Title: ADRA2A Alpha-2A adrenergic receptor in Homo sapiens [P08913]

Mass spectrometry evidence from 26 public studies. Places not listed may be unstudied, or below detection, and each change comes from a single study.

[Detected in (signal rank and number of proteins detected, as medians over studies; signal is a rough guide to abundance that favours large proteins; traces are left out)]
  pancreas; no. 1900 of 6200 (1 study)
  cortical organoids; no. 2400 of 6100 (1 study)
  brain organoids (Homo sapiens with Oropouche virus); no. 2400 of 5200 (1 study)
  olfactory mucosa; no. 2100 of 3300 (1 study)
  enteroids; no. 3200 of 6300 (1 study)
  dermal fibroblasts; no. 3600 of 7100 (2 studies, 1600 to 5700)
  CA1 region of hippocampus; no. 3400 of 5300 (1 study)
  breast; no. 3600 of 5900 (1 study)
  hippocampus; no. 3400 of 5300 (1 study)
  prefrontal cortex; no. 4400 of 8500 (1 study)
  pancreatic stroma; no. 3600 of 5300 (1 study)
  iPSC-derived dopaminergic neurons; no. 4900 of 8800 (1 study)
  HT-29 cells; no. 4400 of 6700 (2 studies, 2000 to 6800)
  COR-L24 cells; no. 5200 of 8500 (1 study)

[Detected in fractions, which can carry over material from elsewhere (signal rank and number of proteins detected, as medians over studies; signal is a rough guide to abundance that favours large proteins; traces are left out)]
  COLO 205 cells, extracellular vesicles; no. 560 of 2100 (1 study)
  neuroblastoma xenograft, plasma membrane; no. 1200 of 4000 (1 study)

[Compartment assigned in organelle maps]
  plasma membrane; iNeurons

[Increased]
  cortical organoids (IDMA medium) vs undifferentiated iPSCs — 10-week cortical organoids differentiated from human induced pluripotent stem cells vs human induced pluripotent stem cells (UCLiOO017-A-1 line) — quantified only in IDMA organoid (n=3)
  cortical organoids (BrainPhys medium) vs undifferentiated iPSCs — 10-week cortical organoids differentiated from human induced pluripotent stem cells vs human induced pluripotent stem cells (UCLiOO017-A-1 line) — quantified only in BrainPhys organoid (n=3)
  day 14 of neuronal induction vs undifferentiated iPSCs — human iPSC-derived cells carrying doxycycline-inducible NGN2, cultured feeder-free — quantified only in Day 14 neurons (n=3)
  day 21 of neuronal differentiation vs undifferentiated iPSCs — human KOLF2.1J iPSCs differentiated into neurons in culture — quantified only in day 21 (n=5)
  day 28 of neuronal differentiation vs undifferentiated iPSCs — human KOLF2.1J iPSCs differentiated into neurons in culture — quantified only in day 28 (n=5)
  day 120 vs day 40 in hSYN1::dTomato+ neurons — hSYN1::dTomato-positive cells FACS-sorted from telencephalic organoids grown from human H9 dual reporter stem cells — 1.6-fold (n=3)
  day 90 vs day 60 — intact dorsal forebrain-enriched telencephalic organoids grown from human H9 embryonic stem cells — 1.6-fold (n=3)

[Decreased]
  ancestral SARS-CoV-2 (7 days) vs UV-inactivated ancestral virus — human Calu-3 lung adenocarcinoma cells — 1.8-fold (n=3)
  ancestral SARS-CoV-2 (7 days) vs not infected — human Calu-3 lung adenocarcinoma cells — 3-fold (n=3)
  alpha variant SARS-CoV-2 (7 days) vs not infected — human Calu-3 lung adenocarcinoma cells — 2.7-fold (n=3)
  50 µM mitragynine (24 h) vs DMSO vehicle — human HT-29 colorectal adenocarcinoma cells — 1.5-fold (n=5)
  iPSC 201B7 vs parental dermal fibroblasts — human induced pluripotent stem cells 201B7 vs human dermal fibroblasts HDF1388 in culture — 9.1-fold (n=3)
  10 µM TCBPA vs DMSO (8 days) — in vitro differentiated human SGBS adipocytes — 1.7-fold (n=4)

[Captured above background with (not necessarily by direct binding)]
  x-alk-IAA probe with UV vs DMSO vehicle — neutravidin pull-downs of clicked probe-labeled proteins from human epithelial cancer cells — quantified only in x-alk-IAA UV (n=4)
  x-alk-IAA probe with UV vs without UV — neutravidin pull-downs of clicked probe-labeled proteins from human epithelial cancer cells — quantified only in x-alk-IAA UV (n=4)

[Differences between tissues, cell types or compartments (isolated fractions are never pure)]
  primary adipocytes vs stromal vascular fraction — Homo sapiens — 2.5-fold higher (n=7)

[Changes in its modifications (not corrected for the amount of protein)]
  S346 phosphorylation (P08913): 1 day vs 0 min of differentiation — human pluripotent stem cells differentiating into cerebral organoids — 2.7-fold lower (n=4)
  S346 phosphorylation (P08913): 4 days vs 0 min of differentiation — human pluripotent stem cells differentiating into cerebral organoids — 9.2-fold lower (n=4)
  S346 phosphorylation (P08913): 8 days vs 0 min of differentiation — human pluripotent stem cells differentiating into cerebral organoids — 9.8-fold lower (n=4)